Ammonium transporter Rh type A (RHAG) in Homo sapiens

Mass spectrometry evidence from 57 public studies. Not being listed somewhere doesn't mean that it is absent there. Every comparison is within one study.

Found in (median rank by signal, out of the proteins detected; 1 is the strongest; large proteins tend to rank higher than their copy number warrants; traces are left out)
• blood  rank 52 of 3400 (1 study)
• infected red blood cells (Plasmodium falciparum with Homo sapiens)  rank 68 of 1900 (1 study)
• temporal artery  rank 140 of 4200 (1 study)
• red blood cells  rank 80 of 490 (5 studies, 39 to 450)
• occipital artery  rank 290 of 4200 (1 study)
• surgical drain fluid  rank 320 of 1700 (1 study)
• MEG-01 cells  rank 900 of 7300 (2 studies, 500 to 1300)
• carotid atherosclerotic plaque  rank 760 of 4400 (1 study)
• anterior lens capsule  rank 1000 of 5500 (1 study)
• subcutaneous adipose tissue  rank 1300 of 4800 (2 studies, 1100 to 1500)
• sonicate fluid  rank 1100 of 2700 (1 study)
• skeletal muscle  rank 1600 of 4400 (2 studies, 1300 to 1800)
• myocardium  rank 1900 of 6000 (1 study)
• imBMEP-A cells  rank 1700 of 3500 (1 study)
• K562 cells  rank 2800 of 7100 (13 studies, middle half 1600 to 3300)
• ovarian tumor  rank 3600 of 8900 (1 study)
• liver  rank 3100 of 6100 (4 studies, 2600 to 3300)
• AML cells  rank 3600 of 6000 (1 study)
• craniopharyngioma  rank 3500 of 5300 (1 study)
• UT-7 cells  rank 4100 of 5900 (1 study)
• white matter  rank 4800 of 6900 (1 study)
• head and neck squamous cell carcinoma tumor  rank 5800 of 9200 (1 study)

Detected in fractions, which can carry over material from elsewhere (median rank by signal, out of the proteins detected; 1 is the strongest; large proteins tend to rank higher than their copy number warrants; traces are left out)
• red blood cells, membrane vesicles  rank 19 of 410 (1 study)
• red blood cells, membranes  rank 30 of 770 (2 studies, 24 to 36)
• blood plasma, extracellular vesicles  rank 160 of 1500 (3 studies, 140 to 710)
• adipocytes, extracellular vesicles  rank 260 of 920 (1 study)
• K562 cells, lysosomal insoluble fraction  rank 910 of 3600 (1 study)
• cerebral cortex, microvessels  rank 1500 of 6100 (1 study)

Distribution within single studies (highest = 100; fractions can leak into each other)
• stromal vascular fraction 100, white adipose tissue 28, adipocytes 2
• fractions of blood plasma: extracellular vesicles 100
• MOLM-16 cells 100, K562 cells 93

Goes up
• large extracellular vesicles isolated from blood plasma of healthy adults; 7 days storage vs immediate processing, citrate tube: 6.2x (n=3)
• FACS-sorted erythroid cells from in vitro differentiation of human CD34+ hematopoietic stem and progenitor cells; polychromatophilic stage vs late basophilic stage: 2.5x (n=4)
• CD34-positive hematopoietic stem cells from mobilized peripheral blood of healthy donors, expanded in vitro; 14 days on 2D polystyrene vs day 0: 17x (n=4)
• CD34-positive hematopoietic stem cells from mobilized peripheral blood of healthy donors, expanded in vitro; 14 days on 3D PDMS scaffolds vs day 0: 19x (n=4)
• human hematopoietic stem cells cultured ex vivo; day 11 vs day 7 of culture: 5.2x (n=4)
• human imBMEP-A immortalized bone marrow erythroid progenitor cells; day 7 vs day 0 of differentiation: 2.5x (n=8)
• sonicate fluid from arthroplasty components removed at revision surgery from people; periprosthetic joint infection vs non-infectious arthroplasty failure: 2.2x (n=24)

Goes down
• adrenal gland tissue from children; adrenocortical tumour vs normal adrenal tissue: 2.1x (n=32)
• lysosomes isolated by Lyso-IP from human K562 CRISPRi cells (total lysosomal extract); ATP6V1E1 knockdown vs non-targeting control: 1.6x (n=3)
• human K562 chronic myeloid leukemia cells and their imatinib-resistant derivative ImR; imatinib-resistant ImR vs parental K562, both drug-free: 1.5x (n=4)
• early-stage non-small cell lung cancer tumours; large cell carcinoma vs adenocarcinoma: 1.7x (n=22)
• erythrocyte membrane vesicles extruded from ghosts of human donor erythrocytes; blood frozen at -80 °C for 21 days vs fresh, extruded vesicles: 3.2x (n=3)

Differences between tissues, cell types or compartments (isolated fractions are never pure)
• Homo sapiens extracellular vesicles; adipocyte-fraction EVs vs stromal vascular fraction EVs: 4.2x lower (n=11)
• Homo sapiens; primary adipocytes vs stromal vascular fraction: 58x lower (n=7)
• extracellular vesicles isolated by density gradient from postmortem brain tissue of individuals with Alzheimer's disease; density fraction 7 (mitochondria-enriched EVs) vs fraction 4 (endo-lysosomal-enriched EVs): 2.3x higher (n=8)
• extracellular vesicles isolated by density gradient from postmortem brain tissue of individuals with Alzheimer's disease; density fraction 8 vs fraction 1: 20x higher (n=5)
• cortical brain tissue of healthy adult humans; isolated cerebral vessels vs bulk cortical tissue: 22x higher (n=4)
• Homo sapiens; red blood cells vs dermal interstitial fluid: quantified only in red blood cells (n=5)
• Homo sapiens; whole adipose tissue vs stromal vascular fraction: 3.5x lower (n=7)